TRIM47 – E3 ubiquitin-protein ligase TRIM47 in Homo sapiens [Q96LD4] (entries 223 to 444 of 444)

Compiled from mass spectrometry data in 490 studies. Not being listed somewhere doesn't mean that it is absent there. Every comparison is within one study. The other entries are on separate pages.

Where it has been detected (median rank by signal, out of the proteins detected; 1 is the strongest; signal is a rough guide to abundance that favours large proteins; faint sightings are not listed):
white matter [no. 3100 of 5200 (2 studies, 2100 to 4000)]
iPSC-derived macrophages [no. 3100 of 5300 (3 studies, 2600 to 4700)]
tonsil [no. 3000 of 5000 (1 study)]
Calu-3 cells (Homo sapiens with Severe acute respiratory syndrome coronavirus 2) [no. 3700 of 7500 (2 studies, 3100 to 4300)]
cerebral organoids [no. 3300 of 6100 (1 study)]
lung tumor [no. 3500 of 6600 (3 studies, 2600 to 4100)]
GP2d cells [no. 3500 of 6700 (1 study)]
bone marrow plasma cells [no. 3300 of 5900 (1 study)]
LS1034 cells [no. 3900 of 7900 (1 study)]
adrenal gland [no. 3600 of 6900 (2 studies, 3500 to 3800)]
brain endothelial cells [no. 4000 of 8500 (1 study)]
dental pulp stem cells [no. 2900 of 4400 (1 study)]
PSN1 cells [no. 4100 of 8900 (1 study)]
osteosarcoma cells [no. 3800 of 7100 (1 study)]
T24 cells [no. 4000 of 7700 (2 studies, 2800 to 5200)]
urothelial cells (Homo sapiens with BK polyomavirus) [no. 3900 of 7500 (1 study)]
SW620 cells [no. 3900 of 7300 (2 studies, 3500 to 4200)]
KYSE-270 cells [no. 4100 of 8300 (1 study)]
22Rv1 cells [no. 3500 of 6000 (3 studies, 2900 to 4000)]
BT-474 cells [no. 4000 of 7700 (2 studies, 2100 to 5900)]
AGS cells [no. 3700 of 6400 (2 studies, 3100 to 4200)]
HLE-B3 cells [no. 3100 of 4600 (1 study)]
K029A cells [no. 3600 of 6300 (1 study)]
DKFZ-BT66 cells [no. 3500 of 5700 (1 study)]
pericytes (Homo sapiens with Severe acute respiratory syndrome coronavirus 2) [no. 3700 of 6500 (1 study)]
HAP1 cells [no. 4000 of 7600 (5 studies, 1200 to 6500)]
colorectal adenoma [no. 3700 of 6300 (2 studies, 3500 to 3900)]
pancreas [no. 3700 of 6200 (1 study)]
right atrium [no. 3400 of 5200 (2 studies, 3200 to 3500)]
urothelial cells [no. 4000 of 7500 (1 study)]
pericytes [no. 3800 of 6500 (1 study)]
H4 cells [no. 3300 of 5100 (1 study)]
pericytes (Homo sapiens with Human immunodeficiency virus 1 with Severe acute respiratory syndrome coronavirus 2) [no. 3800 of 6500 (1 study)]
gingival fibroblasts (Homo sapiens with Human alphaherpesvirus 1) [no. 3400 of 5200 (1 study)]
HMC3 cells [no. 4300 of 8200 (1 study)]
HBEC3-KT cells [no. 3200 of 4600 (1 study)]
A375 cells [no. 3800 of 6200 (9 studies, middle half 3200 to 4100)]
OVCAR-8 cells [no. 3800 of 6300 (2 studies, 3500 to 4100)]
HFFF2 cells (Homo sapiens with Human betaherpesvirus 5) [no. 4000 of 6800 (1 study)]
colon organoids [no. 4100 of 7500 (1 study)]
mobilized peripheral blood CD34+ cells [no. 4400 of 8300 (1 study)]
SKOV3-IP1 cells [no. 3900 of 6300 (1 study)]
NCI-H292 cells [no. 3800 of 6000 (1 study)]
DAOY cells [no. 4100 of 7000 (1 study)]
organotypic epidermis [no. 4000 of 6700 (1 study)]
head and neck squamous cell carcinoma tumor [no. 4700 of 9200 (1 study)]
KM12L4a cells [no. 3700 of 5600 (1 study)]
RCC4 cells [no. 3900 of 6300 (1 study)]
MRC-5 cells [no. 3800 of 5900 (1 study)]
skin tumor [no. 4000 of 6500 (1 study)]
HFFF2 cells [no. 4000 of 6700 (1 study)]
colorectal tumor [no. 4900 of 10000 (1 study)]
exocrine pancreas [no. 4100 of 6700 (1 study)]
retinal pigment epithelium [no. 4200 of 7100 (1 study)]
prostate cancer cells [no. 4900 of 9600 (1 study)]
hepatic stellate cells [no. 4000 of 6400 (1 study)]
prostate cancer organoids [no. 4200 of 7100 (1 study)]
SK-N-BE(2) cells [no. 4400 of 7600 (1 study)]
left ventricle [no. 4000 of 6100 (2 studies, 3500 to 4500)]
NCI-H2030 cells [no. 4000 of 6200 (1 study)]
tumor pericytes [no. 3800 of 5600 (1 study)]
PNT1A cells [no. 3700 of 5300 (1 study)]
interventricular septum [no. 3800 of 5400 (1 study)]
liver metastasis [no. 4300 of 7000 (1 study)]
transplanted colon organoids [no. 4200 of 6700 (1 study)]
colon cancer cells [no. 4000 of 6100 (1 study)]
BT-20 cells [no. 4700 of 8100 (1 study)]
DKFZ-BT40 cells [no. 3900 of 5600 (1 study)]
MRC-5 cells (Homo sapiens with Simian adenovirus Y25 with Severe acute respiratory syndrome coronavirus 2) [no. 4000 of 5900 (1 study)]
HT-29 cells [no. 4700 of 8300 (4 studies, 1700 to 5100)]
MelJuSo cells [no. 4300 of 6700 (1 study)]
RKO cells [no. 4500 of 7200 (2 studies, 4400 to 4500)]
BLM cells [no. 4600 of 7700 (1 study)]
MCF7 and T47D cells [no. 4600 of 7400 (1 study)]
myocardium [no. 4100 of 6000 (1 study)]
SU.86.86 cells [no. 4700 of 7900 (1 study)]
iPSC-derived cardiomyocytes [no. 4300 of 6500 (1 study)]
HT-1080 cells [no. 5000 of 8500 (2 studies, 4600 to 5400)]
medulloblastoma [no. 4900 of 8200 (1 study)]
medulloblastoma tumor [no. 5000 of 8300 (1 study)]
HEK293 cells [no. 5100 of 8500 (8 studies, middle half 3700 to 5500)]
MCF7 cells [no. 4900 of 8000 (4 studies, 4400 to 5600)]
KBM-7 cells [no. 4800 of 7500 (1 study)]
OECM-1 cells [no. 4500 of 6700 (1 study)]
QBI-293 cells [no. 4700 of 7000 (1 study)]
cancer cell lines [no. 4600 of 6600 (1 study)]
bone marrow mesenchymal stem cells [no. 4800 of 7100 (1 study)]
prefrontal cortex [no. 5500 of 8500 (1 study)]
LP-1 cells [no. 5500 of 8100 (1 study)]
SK-MEL-147 cells [no. 5500 of 8000 (1 study)]
Merkel cell carcinoma xenograft tumor (Homo sapiens with Mus musculus) [no. 6400 of 11000 (1 study)]
DLD-1 cells [no. 6000 of 9300 (2 studies, 5500 to 6500)]

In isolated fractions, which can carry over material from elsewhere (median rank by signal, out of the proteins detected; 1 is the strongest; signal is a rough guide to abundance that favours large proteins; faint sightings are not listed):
RPMI 8226 cells, cell surface [no. 620 of 2600 (2 studies, 370 to 870)]
fibroblasts, cytosol (Homo sapiens with Murine respirovirus) [no. 1200 of 5900 (1 study)]
fibroblasts, cytosol [no. 1300 of 6100 (1 study)]
A549 cells, early endosomes (Homo sapiens with Influenza A virus) [no. 2000 of 7400 (1 study)]

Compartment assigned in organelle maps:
cytosol [U2OS cells, NCI-H727 cells, HEK293 cells, SGBS adipocytes, SGBS preadipocytes, A549 cells]

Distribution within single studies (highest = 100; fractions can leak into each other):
autonomic ganglia cancer cell lines 100, kidney cancer cell lines 82, pleura cancer cell lines 81, central nervous system cancer cell lines 80, down to soft tissue cancer cell lines 21
SK-BR-3 cells 100, HCC70 cells 75, HCC1569 cells 65, HCC1954 cells 57, down to MCF7 cells 32
MDA-MB-157 cells 100, HCC1143 cells 73, SUM149PT cells 63, HCC38 cells 52, down to CAL-51 cells 21
HCC2157 cells 100, HCC1599 cells 88, MDA-MB-468 cells 82, HCC1937 cells 72, down to MDA-MB-453 cells 33
A-498 cells 100, ECRF24 cells 80, Caki-2 cells 57, ACHN cells 47, down to Caki-1 cells 29
SK-MEL-3 cells 100, SK-MEL-1 cells 86, G-361 cells 67, SH-4 cells 44, down to A375 cells 41
TALL-104 cells 100, HAL-01 cells 75, COG-LL-394h cells 67, PEER cells 55, down to Jurkat cells 7
CAL-33 cells 100, SK-N-AS cells 98, HEK293T cells 13, Jurkat cells 4
stromal vascular fraction 100, white adipose tissue 42
HCT116 cells 100, U2OS cells 47, HEK293T cells 13, RPE1 cells 9
SNU-387 cells 100, HepG2 cells 92, HLE cells 91, Hep3B cells 36, down to Huh7 cells 5
A431 cells 100, SK-MEL-2 cells 57, NCI-H2030 cells 53, NCI-H1975 cells 44, down to K562 cells 6
Panc 10.05 cells 100, PANC-1 cells 55, SW1990 cells 47, AsPC-1 cells 37, down to MIA PaCa-2 cells 2
GAMG cells 100, A549 cells 35, HepG2 cells 18, U2OS cells 7, down to LNCaP cells 1
fractions of MDA-MB-231 cells: small extracellular vesicles 100, motile vesicles 39, blebbisomes 35, large extracellular vesicles 20

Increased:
human A375 melanoma cells; CR-1-31-B (10 nM, 36 h) vs DMSO: 1.6-fold (n=4)
human ASC/TERT1 adipose-derived mesenchymal stem cells carrying an empty vector; osteogenic induction for 14 days vs growth medium (day 0), mock control cells: 1.7-fold (n=3)
human BT-549 breast cancer cells vs human MCF-10A breast epithelial cells; BT-549 triple-negative breast cancer cells vs non-tumorigenic MCF-10A cells: 1.5-fold (n=9)
human Calu-3 cells; SARS-CoV-2 infection (24 h) vs mock: 1.9-fold (n=3)
engineered cardiac microtissues from human embryonic stem cell-derived cardiomyocytes and fibroblasts; hESC-macrophage engraftment vs no macrophages, day 3: 2.4-fold (n=7)
primary human coronary artery endothelial cells cultured for 7 days; 1% O2 vs 20% O2 for 7 days: 2-fold (n=5)
cultured human cells; STM METTL3 inhibitor vs DMSO: 1.3-fold (n=4)
human Daoy medulloblastoma cells; LIN28B siRNA vs non-targeting control siRNA: 1.6-fold (n=3)
normal human dermal fibroblasts cultured in vitro; conversion into adipocyte-like cells vs non-converted fibroblasts: 15-fold (n=6)
human HCC827 lung adenocarcinoma cells; gefitinib-resistant HCC827/GR vs parental HCC827: 1.7-fold (n=3)
human HEK293 Flp-In T-REx cells with tetracycline-induced KRAS-APEX2 fusion; KRAS G12D vs wild-type KRAS expression: 1.7-fold (n=3)
human HEK cells with inducible His-tagged AFG3L2; doxycycline-induced AFG3L2 E408Q vs uninduced (DMSO): 1.7-fold (n=5)
human HEK cells with inducible His-tagged SPG7; doxycycline-induced SPG7 E409Q vs uninduced (DMSO): 1.9-fold (n=5)
proliferative early-passage human IMR90 lung fibroblasts; serum starvation (0.01% FBS, 1 day) vs complete medium: 2.5-fold (n=3)
human K029A melanoma cells; chronic BRAF-inhibitor resistant vs parental, both DMSO-treated: 13-fold (n=3)
chronically BRAF-inhibitor adapted human K029A melanoma cells; pitavastatin (24 h) vs DMSO, in LacZ-expressing cells: 1.3-fold (n=3)
liver tissue from patients with hepatocellular carcinoma; hepatocellular carcinoma tumor vs adjacent non-tumor tissue: 3.3-fold (n=124)
human LN-229 glioblastoma cells stably expressing shRNA; HOTAIRM1 shRNA knockdown vs non-target shRNA: 1.6-fold (n=4)
human LNCaP cells grown in charcoal-stripped serum medium; 10 nM R1881 vs ethanol vehicle: 1.7-fold (n=3)
human MDA-MB-231 triple-negative breast cancer cells; radioresistant vs parental (radiosensitive): quantified only in radioresistant (n=3)
primary human monocyte-derived macrophages differentiated in vitro from blood CD14+ monocytes; M2a (M-CSF, then IL-4 and IL-13) vs M1 (GM-CSF, then LPS and IFN-γ): quantified only in M2a (n=4)
human NB1 neuroblastoma cells; ALKAL2 (24 h) vs untreated: 2-fold (n=2)
human NCI-H510 small cell lung cancer cells with doxycycline-inducible ONECUT2; ONECUT2 induction with doxycycline vs uninduced: 1.7-fold (n=4)
hSYN1::dTomato-positive cells FACS-sorted from telencephalic organoids grown from human H9 dual reporter stem cells; day 120 vs day 40 in hSYN1::dTomato+ neurons: 1.8-fold (n=3)
human pancreatic ductal adenocarcinoma cells; sotorasib plus JWJ-01-306 vs sotorasib alone (5 days): 1.6-fold (n=3)
human PC3 prostate cancer cells vs human RWPE-1 benign prostate epithelial cells; PC3 prostate cancer cells vs benign RWPE-1 cells, both in MEM: 2.2-fold (n=3)
human ReNcell neural stem cells differentiated into neurons; day 3 vs day 0 of neuronal induction, 2D culture: 2.3-fold (n=2)
human ReNcell neural stem cells differentiated into neurons; day 8 vs day 0 of neuronal induction, 2D culture: 3.1-fold (n=2)
human ReNcell neural stem cells differentiated into neurons; day 18 vs day 0 of neuronal induction, 2D culture: 2.7-fold (n=2)
human ReNcell neural stem cells differentiated into neurons; day 3 vs day 0 of neuronal induction, 3D culture: 1.6-fold (n=2); this study has 2 more such comparisons
in vitro differentiated human SGBS adipocytes; 10 µM TBBPA vs DMSO (8 days): 1.7-fold (n=4)
human SK-HEP-1 hepatocellular carcinoma cells; 3D culture vs 2D culture: 1.5-fold (n=4)
human SK-MEL-2 melanoma cells; CDS2 knockout vs control sgRNA: 1.7-fold (n=4)
human SW620 colorectal adenocarcinoma cells vs human SW480 colorectal adenocarcinoma cells; SW620 vs SW480 cells: 1.5-fold (n=3)
intact dorsal forebrain-enriched telencephalic organoids grown from human H9 embryonic stem cells; day 60 vs day 40: 1.3-fold (n=3)
laser-microdissected grey matter of temporal cortex from human post-mortem brain; semantic dementia vs non-demented controls: 2-fold (n=22)
post-mortem middle temporal lobe grey matter from human donors; late-onset Alzheimer's disease vs age-matched cognitively unimpaired older controls: 1.6-fold (n=31)
human U-2 OS osteosarcoma cells; 32 °C vs 37 °C in CPSF6 knockdown cells: 1.5-fold (n=4)
tissue-engineered human veins; reconditioning with whole blood vs decellularized: 1.5-fold (n=15)

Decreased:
human 22Rv1 prostate cancer cells vs human RWPE-1 benign prostate epithelial cells; 22Rv1 prostate cancer cells vs benign RWPE-1 cells, both in MEM: 1.7-fold (n=3)
human bone marrow-derived mesenchymal stromal cells expanded in culture; adipogenic differentiation (14 days) vs undifferentiated: quantified only in MSC (n=5)
extracellular vesicles isolated from the interstitium of human colon tissue; colon tumour vs non-tumour mucosa: 2.8-fold (n=10)
adipocytes differentiated in culture from stromal vascular fraction cells of human subcutaneous adipose tissue; rosiglitazone vs solvent control: 1.6-fold (n=7)
esophageal biopsies from humans; Barrett's esophagus vs normal esophagus: 14-fold (n=5)
patient-derived GNS166 glioma stem cells cultured as adherent neural stem cell cultures; 5 µM FRB44 vs untreated: 1.5-fold (n=4)
patient-derived GNS166 glioma stem cells cultured as adherent neural stem cell cultures; 5 µM FRB56 vs untreated: 1.7-fold (n=4)
human Hep3B hepatoma cells with endogenous PNPLA3 (HiBiT-tagged); PNPLA3-I148M vs wild-type PNPLA3: 1.5-fold (n=8)
human embryonic stem cell-derived skeletal muscle myotubes (GENEA016 line) differentiated in culture; follistatin vs untreated: 1.9-fold (n=3)
human HFFF-TERT telomerase-immortalised foreskin fibroblasts; MVA infection with cytosine arabinoside (18 h) vs mock-infected: 1.4-fold (n=2)
human HT-1080 cells; NCGC-6782 (1 µM, 24 h) vs DMSO: 1.5-fold (n=4)
proliferative early-passage human IMR90 lung fibroblasts; Inflachromene (5 days) vs untreated: 1.6-fold (n=3)
proliferative early-passage human IMR90 lung fibroblasts; DMAG-17 (3 days) vs untreated: 3-fold (n=3)
human IMR90 lung fibroblasts; replicative senescence vs proliferative cells: 1.5-fold (n=4)
human induced pluripotent stem cells 201B7 vs human dermal fibroblasts HDF1388 in culture; iPSC 201B7 vs parental dermal fibroblasts: quantified only in Fibroblasts (n=3)
infrarenal abdominal aorta tissue from human adults; aneurysm tissue without thrombus vs control aorta: 1.6-fold (n=5)
human KOLF2.1J iPSCs differentiated into neurons in culture; day 3 of neuronal differentiation vs undifferentiated iPSCs: quantified only in day 0 (n=5)
human KOLF2.1J iPSCs differentiated into neurons in culture; day 7 of neuronal differentiation vs undifferentiated iPSCs: quantified only in day 0 (n=5)
human KOLF2.1J iPSCs differentiated into neurons in culture; day 10 of neuronal differentiation vs undifferentiated iPSCs: quantified only in day 0 (n=5)
human KOLF2.1J iPSCs differentiated into neurons in culture; day 14 of neuronal differentiation vs undifferentiated iPSCs: quantified only in day 0 (n=5); this study has 2 more such comparisons
human JMSU1 bladder cancer cells; erdafitinib-resistant vs parental: 2.3-fold (n=3)
human LNCaP prostate cancer cells vs human RWPE-1 benign prostate epithelial cells; LNCaP prostate cancer cells vs benign RWPE-1 cells, both in MEM: 2.4-fold (n=3)
early-stage non-small cell lung cancer tumours; large cell neuroendocrine carcinoma vs adenocarcinoma: 1.3-fold (n=10)
human MDA-MB-231 breast cancer cells; BMH-21 (18 h) vs untreated: 1.5-fold (n=5)
human MM.1S multiple myeloma cells; E14 (1 µM, 18 h) vs DMSO: 1.6-fold (n=4)
in vitro polarized macrophages derived from blood monocytes of healthy donors; M1 polarization (LPS + IFN-gamma) vs M2 polarization (IL-4 + IL-13): 3.5-fold (n=3)
human NB1 neuroblastoma cells; ALKAL2 with lorlatinib vs ALKAL2 alone, 24 h: 1.9-fold (n=2)
human pancreatic ductal adenocarcinoma cells; sotorasib (5 days) vs DMSO: 1.6-fold (n=3)
human PaTu-8902 pancreatic cancer cells; 500 nM brequinar (7 days) vs DMSO: 1.4-fold (n=3)
human PaTu-8902 pancreatic cancer cells; 5 uM brequinar (7 days) vs DMSO: 1.5-fold (n=3)
primary human hepatocytes in culture; diclofenac (6 h) vs untreated: 1.7-fold (n=3)
in vitro differentiated human SGBS adipocytes; rosiglitazone vs DMSO (8 days): 2.1-fold (n=3)
in vitro differentiated human SGBS adipocytes; 10 µM TBBPS vs DMSO (8 days): 1.7-fold (n=4)
in vitro differentiated human SGBS adipocytes; 10 µM TCBPS vs DMSO (8 days): 1.8-fold (n=4)
human SH-SY5Y neuroblastoma cells; differentiation for 10 days vs undifferentiated, wild type: 2.3-fold (n=3)
human SKOV3-IP1 ovarian cancer cells; 500 nM decitabine vs untreated: 1.9-fold (n=3)
sonicate fluid from arthroplasty components removed at revision surgery from people; periprosthetic joint infection vs non-infectious arthroplasty failure: 2.1-fold (n=24)
human SUM159 breast cancer cells; MZ1-resistant vs parental: 4.8-fold (n=4)
human WI-38 fibroblast cells; aging vs control: 2.2-fold

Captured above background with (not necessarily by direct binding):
anti-His pull-downs from human A549 lung carcinoma cells transfected with GFP-His-tagged constructs; NCAP-GFP-His pull-down vs GFP-His alone, both after 100 µM arsenite for 1 h: 16-fold (n=3)
immunoprecipitates from DSP-crosslinked human HCT116 cells; anti-Protrudin immunoprecipitation vs no-antibody control: 2.6-fold (n=3)
anti-FLAG pull-downs from human HEK293T cells; FLAG-USP19 pull-down vs FLAG-MXRA8 pull-down: 2.3-fold (n=4)
streptavidin pull-downs of APEX-biotinylated proteins from tetracycline-induced human U2OS cells under sodium arsenate stress; G3BP1-APEX vs NES-APEX pull-down, both with DMSO and arsenate stress: 2.1-fold (n=3)

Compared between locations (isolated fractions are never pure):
Homo sapiens A549 cells; late vs early endosomes, infected without amphotericin B: 1.6-fold lower (n=3)
Homo sapiens; primary adipocytes vs stromal vascular fraction: 5.8-fold lower (n=7)
extracellular vesicles isolated by density gradient from postmortem brain tissue of individuals with Alzheimer's disease; density fraction 7 (mitochondria-enriched EVs) vs fraction 4 (endo-lysosomal-enriched EVs): 1.6-fold higher (n=8)
archival FFPE triple-negative breast cancer tissue, laser-microdissected cellular neighborhoods; immune-enriched vs tumor-enriched cellular neighborhood: 2.3-fold lower (n=4)
Homo sapiens; HCT116 vs HCT15 cells, both with BSA vehicle: 2.6-fold higher (n=6)
Homo sapiens; HepG2 cells vs PH5CH hepatocytes: 3.5-fold higher (n=3)
Homo sapiens; liver sinusoidal endothelial cells vs hepatocytes: 11-fold higher (n=3)
extracellular vesicles from human MDA-MB-231 breast cancer cells; MoVes vs small EVs: 2.5-fold lower (n=3)
Homo sapiens; stroma vs tumor epithelium: 1.9-fold higher (n=15)
Homo sapiens; fibroblast-like synoviocytes vs mesenchymal stromal cells: 9.4-fold higher (n=5)
Homo sapiens; whole adipose tissue vs stromal vascular fraction: 2.3-fold lower (n=7)

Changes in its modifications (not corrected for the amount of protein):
K257 ubiquitylation (GlyGly on lysine) (Q96LD4): left atrial appendage tissue of patients undergoing cardiac valve surgery; atrial fibrillation vs sinus rhythm: 2-fold higher (n=3)
S258 phosphorylation (Q96LD4): human SW837 colorectal cancer cells; MRTX1257 (72 h) vs DMSO: 1.9-fold lower (n=4)
S461 phosphorylation (Q96LD4): human skin-derived mast cells cultured from skin; SCF (30 min) vs untreated: quantified only in SCF 30 min (n=3)
S461 phosphorylation (Q96LD4): human skin-derived mast cells cultured from foreskin tissue; SCF (30 min) vs untreated: quantified only in SCF 30 min (n=3)
S588 phosphorylation (Q96LD4): human BT-474 cells; 10% serum (10 min) vs untreated: 3.1-fold higher (n=4)
S588 phosphorylation (Q96LD4): human cardiac myocytes (HCM) in culture; 10% serum (10 min) vs untreated: 2.3-fold higher (n=4)
S588 phosphorylation (Q96LD4): human DLD-1 cells; 10% serum (10 min) vs untreated: 4.2-fold higher (n=4)
S588 phosphorylation (Q96LD4): human NCI-H358 lung cancer cells; MRTX1257 (24 h) vs DMSO: 1.4-fold lower (n=4)
S588 phosphorylation (Q96LD4): human HaCaT cells; 10% serum (10 min) vs untreated: 2.1-fold higher (n=4)
S588 phosphorylation (Q96LD4): human HCT116 cells; Salmonella infection (30 min) vs uninfected: 1.9-fold higher (n=3)
S588 phosphorylation (Q96LD4): human skin-derived mast cells cultured from skin; SCF (8 min) vs untreated: 4.1-fold higher (n=3)
S588 phosphorylation (Q96LD4): human skin-derived mast cells cultured from skin; SCF (30 min) vs untreated: 2.2-fold higher (n=3)
S588 phosphorylation (Q96LD4): human skin-derived mast cells cultured from foreskin tissue; SCF (8 min) vs untreated: 4.5-fold higher (n=3)
S588 phosphorylation (Q96LD4): human skin-derived mast cells cultured from foreskin tissue; SCF (30 min) vs untreated: 2.2-fold higher (n=3)
S588 phosphorylation (Q96LD4): human SW-480 colorectal adenocarcinoma cells; LB-100 (4 µM, 12 h) vs untreated: 2.1-fold higher (n=4)
S588 phosphorylation (Q96LD4): human WM239a melanoma cells stably expressing BRAF V600E; trametinib (1 µM, 2 h) vs DMSO: 5.1-fold lower (n=4)